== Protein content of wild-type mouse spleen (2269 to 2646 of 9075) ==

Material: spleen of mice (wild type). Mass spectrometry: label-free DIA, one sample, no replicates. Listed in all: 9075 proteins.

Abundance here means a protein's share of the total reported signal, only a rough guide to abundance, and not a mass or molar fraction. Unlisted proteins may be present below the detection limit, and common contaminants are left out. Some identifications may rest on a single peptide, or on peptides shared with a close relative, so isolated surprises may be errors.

gene	protein name	amount (ppm)
Bckdk	Branched-chain alpha-ketoacid dehydrogenase kinase	47
Itgb3	Integrin beta-3	47
Gata1	Erythroid transcription factor	46
Cdc16	Cell division cycle protein 16 homolog	46
Gstt1	Glutathione S-transferase theta-1	46
Dock6	Dedicator of cytokinesis protein 6	46
Dis3	Exosome complex exonuclease RRP44	46
Isg20l2	Interferon-stimulated 20 kDa exonuclease-like 2	46
Itsn1	Intersectin-1	46
Cant1	Soluble calcium-activated nucleotidase 1	46
Xpo4	Exportin-4	46
Thsd7a	Thrombospondin type-1 domain-containing protein 7A	46
Acat1	Acetyl-CoA acetyltransferase, mitochondrial	46
Elmo1	Engulfment and cell motility protein 1	46
Naa38	N-alpha-acetyltransferase 38, NatC auxiliary subunit	46
Dcp1a	mRNA-decapping enzyme 1A	46
Gins4	DNA replication complex GINS protein SLD5	46
Gadd45gip1	Large ribosomal subunit protein mL64	46
Klf1	Krueppel-like factor 1	46
Palld	Palladin	46
Sec13	Protein SEC13 homolog	46
Polr2j	DNA-directed RNA polymerase II subunit RPB11	46
Ppp1r9b	Neurabin-2	46
Rasgrp2	RAS guanyl-releasing protein 2	46
Ctbp2	C-terminal-binding protein 2	46
Trip13	Pachytene checkpoint protein 2 homolog	46
Shmt1	Serine hydroxymethyltransferase, cytosolic	46
Nek7	Serine/threonine-protein kinase Nek7	46
Natd1	Protein NATD1	46
Stard5	StAR-related lipid transfer protein 5	46
Sorbs2	Sorbin and SH3 domain-containing protein 2	46
Dag1	Dystroglycan 1	46
Fcer1g	High affinity immunoglobulin epsilon receptor subunit gamma	46
Sorbs1	Sorbin and SH3 domain-containing protein 1	46
Mfn1	Mitofusin-1	46
Usp25	Ubiquitin carboxyl-terminal hydrolase 25	46
Ncoa5	Nuclear receptor coactivator 5	46
Rwdd1	RWD domain-containing protein 1	46
Prkar2b	cAMP-dependent protein kinase type II-beta regulatory subunit	46
Hells	Lymphocyte-specific helicase	46
Tnnt3	Troponin T, fast skeletal muscle	46
Cdk6	Cyclin-dependent kinase 6	46
Dock2	Dedicator of cytokinesis protein 2	46
Qtrt1	Queuine tRNA-ribosyltransferase catalytic subunit 1	46
Pde12	2',5'-phosphodiesterase 12	45
Dctn3	Dynactin subunit 3	45
Pyhin1	Pyrin and HIN domain-containing protein 1	45
Top1	DNA topoisomerase 1	45
Pttg1ip	Pituitary tumor-transforming gene 1 protein-interacting protein	45
Tmx2	Thioredoxin-related transmembrane protein 2	45
Ufc1	Ubiquitin-fold modifier-conjugating enzyme 1	45
Nckap1l	Nck-associated protein 1-like	45
Ap1s1	AP-1 complex subunit sigma-1A	45
Eif4e2	Eukaryotic translation initiation factor 4E type 2	45
Arhgap44	Rho GTPase-activating protein 44	45
Polr2g	DNA-directed RNA polymerase II subunit RPB7	45
Cops7a	COP9 signalosome complex subunit 7a	45
Rab4b	Ras-related protein Rab-4B	45
Znrd2	Protein ZNRD2	45
Eif1a	Eukaryotic translation initiation factor 1A	45
Rab1b	Ras-related protein Rab-1B	45
Bag2	BAG family molecular chaperone regulator 2	45
Gdpd2	Glycerophosphoinositol inositolphosphodiesterase GDPD2	45
Pin4	Peptidyl-prolyl cis-trans isomerase NIMA-interacting 4	45
Sap30bp	SAP30-binding protein	45
Ptdss2	Phosphatidylserine synthase 2	45
Polr2a	DNA-directed RNA polymerase II subunit RPB1	45
Tex30	Testis-expressed protein 30	45
Strn	Striatin	45
Slc25a20	Mitochondrial carnitine/acylcarnitine carrier protein	45
Ccnk	Cyclin-K	45
Drap1	Dr1-associated corepressor	45
Fam50a	Protein FAM50A	45
Cox20	Cytochrome c oxidase assembly protein COX20, mitochondrial	45
Otud5	OTU domain-containing protein 5	45
Ndufa8	NADH dehydrogenase [ubiquinone] 1 alpha subcomplex subunit 8	45
Txndc12	Thioredoxin domain-containing protein 12	45
Arl8a	ADP-ribosylation factor-like protein 8A	45
Pus3	tRNA pseudouridine(38/39) synthase	45
Fkbp15	FK506-binding protein 15	45
Trappc12	Trafficking protein particle complex subunit 12	45
Nae1	NEDD8-activating enzyme E1 regulatory subunit	45
Heatr3	HEAT repeat-containing protein 3	45
Kif22	Kinesin-like protein KIF22	45
Hacd3	Very-long-chain (3R)-3-hydroxyacyl-CoA dehydratase 3	45
Gp5	Platelet glycoprotein V	44
Hspa4l	Heat shock 70 kDa protein 4L	44
Gins2	DNA replication complex GINS protein PSF2	44
Slamf1	Signaling lymphocytic activation molecule	44
Ubl5	Ubiquitin-like protein 5	44
Kti12	Protein KTI12 homolog	44
Rcn1	Reticulocalbin-1	44
Nptn	Neuroplastin	44
Col1a1	Collagen alpha-1(I) chain	44
Wapl	Wings apart-like protein homolog	44
Nucb2	Nucleobindin-2	44
Ctnnd1	Catenin delta-1	44
Rad50	DNA repair protein RAD50	44
Eif2d	Eukaryotic translation initiation factor 2D	44
Mdp1	Magnesium-dependent phosphatase 1	44
Acp6	Lysophosphatidic acid phosphatase type 6	44
Cd48	CD48 antigen	44
Rab3d	Ras-related protein Rab-3D	44
Pbk	Lymphokine-activated killer T-cell-originated protein kinase	44
Dus3l	tRNA-dihydrouridine(47) synthase [NAD(P)(+)]-like	44
Coq9	Ubiquinone biosynthesis protein COQ9, mitochondrial	44
Itih4	Inter alpha-trypsin inhibitor, heavy chain 4	44
Nup133	Nuclear pore complex protein Nup133	44
Gcn1	Stalled ribosome sensor GCN1	44
Mocs3	Adenylyltransferase and sulfurtransferase MOCS3	44
Kdm4b	Lysine-specific demethylase 4B	44
Mrpl20	Large ribosomal subunit protein bL20m	44
Nadk2	NAD kinase 2, mitochondrial	44
Fbxo30	F-box only protein 30	44
Rif1	Telomere-associated protein RIF1	44
Ankrd17	Ankyrin repeat domain-containing protein 17	44
Dglucy	D-glutamate cyclase, mitochondrial	44
Apool	MICOS complex subunit Mic27	44
Kin	DNA/RNA-binding protein KIN17	44
Mrc1	Macrophage mannose receptor 1	44
Aldob	Fructose-bisphosphate aldolase B	44
Elac2	Zinc phosphodiesterase ELAC protein 2	44
Ak3	GTP:AMP phosphotransferase AK3, mitochondrial	44
Ifi204	Interferon-activable protein 204	44
Sh3gl1	Endophilin-A2	43
Aim2	Interferon-inducible protein AIM2	43
Ass1	Argininosuccinate synthase	43
Mrpl14	Large ribosomal subunit protein uL14m	43
Golm1	Golgi membrane protein 1	43
Eri1	3'-5' exoribonuclease 1	43
Gng11	Guanine nucleotide-binding protein G(I)/G(S)/G(O) subunit gamma-11	43
Wnk1	Serine/threonine-protein kinase WNK1	43
Ubap2	Ubiquitin-associated protein 2	43
Man2b2	Epididymis-specific alpha-mannosidase	43
Usp47	Ubiquitin carboxyl-terminal hydrolase 47	43
Prkag1	5'-AMP-activated protein kinase subunit gamma-1	43
Arid1a	AT-rich interactive domain-containing protein 1A	43
Fcgrt	IgG receptor FcRn large subunit p51	43
Smndc1	Survival of motor neuron-related-splicing factor 30	43
Dock8	Dedicator of cytokinesis protein 8	43
Jpt2	Jupiter microtubule associated homolog 2	43
Atad1	Outer mitochondrial transmembrane helix translocase	43
Setd5	Histone-lysine N-methyltransferase SETD5	43
Bag6	Large proline-rich protein BAG6	43
Scaf8	SR-related and CTD-associated factor 8	43
Apoo	MICOS complex subunit Mic26	43
Btf3l4	Transcription factor BTF3 homolog 4	43
Nelfb	Negative elongation factor B	43
Aarsd1	Alanyl-tRNA editing protein Aarsd1	43
Lnpk	Endoplasmic reticulum junction formation protein lunapark	43
Parn	Poly(A)-specific ribonuclease PARN	43
Ccdc22	Coiled-coil domain-containing protein 22	43
Niban1	Protein Niban 1	43
E2f4	Transcription factor E2F4	43
Ankzf1	tRNA endonuclease ANKZF1	43
Pdhx	Pyruvate dehydrogenase protein X component, mitochondrial	43
Dop1a	Protein DOP1A	43
Ppp2r5c	Serine/threonine-protein phosphatase 2A 56 kDa regulatory subunit gamma isoform	43
Rbbp5	Retinoblastoma-binding protein 5	43
Atl1	Atlastin-1	43
Osbpl9	Oxysterol-binding protein-related protein 9	43
Prp4k	Serine/threonine-protein kinase PRP4 homolog	43
Tspan8	Tetraspanin-8	43
Nop16	Nucleolar protein 16	43
Rras	Ras-related protein R-Ras	43
Cyb5b	Cytochrome b5 type B	43
Krt7	Keratin, type II cytoskeletal 7	43
Klc1	Kinesin light chain 1	43
Tmem160	Transmembrane protein 160	43
Bles03	UPF0696 protein C11orf68 homolog	43
Nup37	Nucleoporin Nup37	43
Nploc4	Nuclear protein localization protein 4 homolog	43
Mapre2	Microtubule-associated protein RP/EB family member 2	43
Cd180	CD180 antigen	43
Tbc1d2b	TBC1 domain family member 2B	42
Shc1	SHC-transforming protein 1	42
Ube2j1	Ubiquitin-conjugating enzyme E2 J1	42
Ubqln2	Ubiquilin-2	42
Acp5	Tartrate-resistant acid phosphatase type 5	42
Tsg101	Tumor susceptibility gene 101 protein	42
Acad8	Isobutyryl-CoA dehydrogenase, mitochondrial	42
Pqbp1	Polyglutamine-binding protein 1	42
Nras	GTPase NRas	42
Incenp	Inner centromere protein	42
Gba1	Lysosomal acid glucosylceramidase	42
Rbm17	Splicing factor 45	42
Rida	2-iminobutanoate/2-iminopropanoate deaminase	42
Rrp12	RRP12-like protein	42
Dapk2	Death-associated protein kinase 2	42
Ube2e3	Ubiquitin-conjugating enzyme E2 E3	42
Exosc5	Exosome complex component RRP46	42
Rmdn3	Regulator of microtubule dynamics protein 3	42
Tubb6	Tubulin beta-6 chain	42
Pkn1	Serine/threonine-protein kinase N1	42
Pgm1	Phosphoglucomutase-1	42
Gp9	Platelet glycoprotein IX	42
Ccdc124	Coiled-coil domain-containing protein 124	42
Cnpy3	Protein canopy homolog 3	42
C1orf162	Transmembrane protein C1orf162 homolog	42
Vps13c	Intermembrane lipid transfer protein VPS13C	42
Plec	Plectin	42
Terf2ip	Telomeric repeat-binding factor 2-interacting protein 1	42
Parva	Alpha-parvin	42
Trim16	Tripartite motif-containing protein 16	42
Cryz	Quinone oxidoreductase	42
Tcf3	Transcription factor E2-alpha	42
Stam	Signal transducing adapter molecule 1	42
Nt5dc1	5'-nucleotidase domain-containing protein 1	42
Ripk3	Receptor-interacting serine/threonine-protein kinase 3	42
Pam16	Mitochondrial import inner membrane translocase subunit TIM16	42
Ppp4r3a	Serine/threonine-protein phosphatase 4 regulatory subunit 3A	42
Mrpl49	Large ribosomal subunit protein mL49	42
Ctsz	Cathepsin Z	42
Hpcal1	Hippocalcin-like protein 1	42
Cr1l	Complement component receptor 1-like protein	42
Smim20	Small integral membrane protein 20	42
Lgmn	Legumain	41
Dhx36	ATP-dependent DNA/RNA helicase DHX36	41
Spryd4	SPRY domain-containing protein 4	41
Ppm1b	Protein phosphatase 1B	41
Cnot3	CCR4-NOT transcription complex subunit 3	41
Ndufb11	NADH dehydrogenase [ubiquinone] 1 beta subcomplex subunit 11, mitochondrial	41
Mms19	MMS19 nucleotide excision repair protein homolog	41
Paip2	Polyadenylate-binding protein-interacting protein 2	41
Srpk2	SRSF protein kinase 2	41
Psmd10	26S proteasome non-ATPase regulatory subunit 10	41
Ppp3cb	Serine/threonine-protein phosphatase 2B catalytic subunit beta isoform	41
Cd177	CD177 antigen	41
Git1	ARF GTPase-activating protein GIT1	41
Polr2d	DNA-directed RNA polymerase II subunit RPB4	41
Selenot	Thioredoxin reductase-like selenoprotein T	41
Pla2g15	Lysosomal phospholipase A and acyltransferase	41
Srp19	Signal recognition particle 19 kDa protein	41
Mgll	Monoglyceride lipase	41
Thyn1	Thymocyte nuclear protein 1	41
Orc1	Origin recognition complex subunit 1	41
Slco2b1	Solute carrier organic anion transporter family member 2B1	41
Dpp4	Dipeptidyl peptidase 4	41
Mier3	Mesoderm induction early response protein 3	41
Sirt2	NAD-dependent protein deacetylase sirtuin-2	41
Rnf20	E3 ubiquitin-protein ligase BRE1A	41
Rab32	Ras-related protein Rab-32	41
Optn	Optineurin	41
Ints5	Integrator complex subunit 5	41
Tmx4	Thioredoxin-related transmembrane protein 4	41
Rpgrip1l	Protein fantom	41
Gpcpd1	Glycerophosphocholine phosphodiesterase GPCPD1	41
Sdhd	Succinate dehydrogenase [ubiquinone] cytochrome b small subunit, mitochondrial	41
Uba3	NEDD8-activating enzyme E1 catalytic subunit	41
Chmp5	Charged multivesicular body protein 5	41
Agtrap	Type-1 angiotensin II receptor-associated protein	41
Stau1	Double-stranded RNA-binding protein Staufen homolog 1	41
mt-Nd3	NADH-ubiquinone oxidoreductase chain 3	41
Prpsap2	Phosphoribosyl pyrophosphate synthase-associated protein 2	41
Prpf18	Pre-mRNA-splicing factor 18	41
Ociad1	OCIA domain-containing protein 1	41
Cd79a	B-cell antigen receptor complex-associated protein alpha chain	41
Msh2	DNA mismatch repair protein Msh2	41
Serpinb6	Serpin B6	41
Prmt8	Protein arginine N-methyltransferase 8	41
Atp6v1d	V-type proton ATPase subunit D	41
Atp2a2	Sarcoplasmic/endoplasmic reticulum calcium ATPase 2	41
Plod3	Multifunctional procollagen lysine hydroxylase and glycosyltransferase LH3	41
Aaas	Aladin	41
Abhd16a	Phosphatidylserine lipase ABHD16A	41
Mapkapk2	MAP kinase-activated protein kinase 2	41
Papss1	Bifunctional 3'-phosphoadenosine 5'-phosphosulfate synthase 1	41
Rdh11	Retinol dehydrogenase 11	41
Niban2	Protein Niban 2	41
Ubr4	E3 ubiquitin-protein ligase UBR4	41
Tollip	Toll-interacting protein	41
Bag1	BAG family molecular chaperone regulator 1	41
Pon2	Serum paraoxonase/arylesterase 2	40
Mical1	[F-actin]-monooxygenase MICAL1	40
Exosc2	Exosome complex component RRP4	40
Pum3	Pumilio homolog 3	40
Clu	Clusterin	40
Rnaseh2c	Ribonuclease H2 subunit C	40
Gins1	DNA replication complex GINS protein PSF1	40
Kif2c	Kinesin-like protein KIF2C	40
Pelo	Protein pelota homolog	40
Ndufa5	NADH dehydrogenase [ubiquinone] 1 alpha subcomplex subunit 5	40
Rpe	Ribulose-phosphate 3-epimerase	40
Ccdc47	PAT complex subunit CCDC47	40
Gigyf1	GRB10-interacting GYF protein 1	40
Arl2	ADP-ribosylation factor-like protein 2	40
Nudcd1	NudC domain-containing protein 1	40
Ppp1r18	Phostensin	40
Pes1	Pescadillo homolog	40
Rnf114	E3 ubiquitin-protein ligase RNF114	40
Npc2	NPC intracellular cholesterol transporter 2	40
Ppm1f	Protein phosphatase 1F	40
Jagn1	Protein jagunal homolog 1	40
Birc6	Dual E2 ubiquitin-conjugating enzyme/E3 ubiquitin-protein ligase BIRC6	40
Tiprl	TIP41-like protein	40
Galnt1	Polypeptide N-acetylgalactosaminyltransferase 1	40
Txlna	Alpha-taxilin	40
Mrpl4	Large ribosomal subunit protein uL4m	40
Tmem214	Transmembrane protein 214	40
Nup188	Nucleoporin NUP188	40
Hmgn5	High mobility group nucleosome-binding domain-containing protein 5	40
Ppil3	Peptidyl-prolyl cis-trans isomerase-like 3	40
Acss2	Acetyl-coenzyme A synthetase, cytoplasmic	40
Baiap2	BAR/IMD domain-containing adapter protein 2	40
Vkorc1	Vitamin K epoxide reductase complex subunit 1	40
Akr7a2	Aflatoxin B1 aldehyde reductase member 2	40
Znf593	Zinc finger protein 593	39
Ap3s1	AP-3 complex subunit sigma-1	39
Rigi	Antiviral innate immune response receptor RIG-I	39
Sirt1	NAD-dependent protein deacetylase sirtuin-1	39
Tprn	Taperin	39
Ppp1r14a	Protein phosphatase 1 regulatory subunit 14A	39
Smap1	Stromal membrane-associated protein 1	39
Exoc3	Exocyst complex component 3	39
Tmcc2	Transmembrane and coiled-coil domains protein 2	39
Abi1	Abl interactor 1	39
Timm17b	Mitochondrial import inner membrane translocase subunit Tim17-B	39
Slc44a2	Choline transporter-like protein 2	39
Gga2	ADP-ribosylation factor-binding protein GGA2	39
Prc1	Protein regulator of cytokinesis 1	39
Marchf5	E3 ubiquitin-protein ligase MARCHF5	39
Msra	Mitochondrial peptide methionine sulfoxide reductase	39
Wdr91	WD repeat-containing protein 91	39
Stfa1	Stefin-1	39
Plvap	Plasmalemma vesicle-associated protein	39
Eif2b5	Translation initiation factor eIF2B subunit epsilon	39
H6pd	GDH/6PGL endoplasmic bifunctional protein	39
Ptpn1	Tyrosine-protein phosphatase non-receptor type 1	39
Mrpl39	Large ribosomal subunit protein mL39	39
Iws1	Protein IWS1 homolog	39
Armc10	Armadillo repeat-containing protein 10	39
Serpina1b	Alpha-1-antitrypsin 1-2	39
Strbp	Spermatid perinuclear RNA-binding protein	39
Agps	Alkyldihydroxyacetonephosphate synthase, peroxisomal	39
Prrc2a	Protein PRRC2A	39
Ptk2b	Protein-tyrosine kinase 2-beta	39
Mob2	MOB kinase activator 2	39
Atxn2l	Ataxin-2-like protein	39
Nob1	RNA-binding protein NOB1	39
Kntc1	Kinetochore-associated protein 1	39
Atxn10	Ataxin-10	39
Pigt	GPI-anchor transamidase component PIGT	39
Dctn5	Dynactin subunit 5	39
Cfap184	Cilia- and flagella-associated protein 184	39
Stk4	Serine/threonine-protein kinase 4	39
Cdipt	CDP-diacylglycerol--inositol 3-phosphatidyltransferase	39
Arglu1	Arginine and glutamate-rich protein 1	39
Irf2bp2	Interferon regulatory factor 2-binding protein 2	38
Vps45	Vacuolar protein sorting-associated protein 45	38
Rab11a	Ras-related protein Rab-11A	38
Kel	Kell blood group glycoprotein homolog	38
Sh3kbp1	SH3 domain-containing kinase-binding protein 1	38
Arfgap1	ADP-ribosylation factor GTPase-activating protein 1	38
Mapk10	Mitogen-activated protein kinase 10	38
Uck2	Uridine-cytidine kinase 2	38
IntS13	Integrator complex subunit 13	38
Xpot	Exportin-T	38
Rars2	Probable arginine--tRNA ligase, mitochondrial	38
Mcam	Cell surface glycoprotein MUC18	38
Rap2c	Ras-related protein Rap-2c	38
Rbl1	Retinoblastoma-like protein 1	38
Ncaph	Condensin complex subunit 2	38
Kmt5c	Histone-lysine N-methyltransferase KMT5C	38
Timm23	Mitochondrial import inner membrane translocase subunit Tim23	38
Nbr1	Next to BRCA1 gene 1 protein	38
Utp14b	U3 small nucleolar RNA-associated protein 14 homolog B	38
Tapt1	Transmembrane anterior posterior transformation protein 1	38
Ubxn4	UBX domain-containing protein 4	38
Akirin2	Akirin-2	38
Mtnd5	NADH-ubiquinone oxidoreductase chain 5	38
Cebpz	CCAAT/enhancer-binding protein zeta	38
Esf1	ESF1 homolog	38
Ptgs1	Prostaglandin G/H synthase 1	38
Npm3	Nucleoplasmin-3	38
Itgam	Integrin alpha-M	38
Gna11	Guanine nucleotide-binding protein subunit alpha-11	38
Ivd	Isovaleryl-CoA dehydrogenase, mitochondrial	38
Dimt1	Dimethyladenosine transferase	38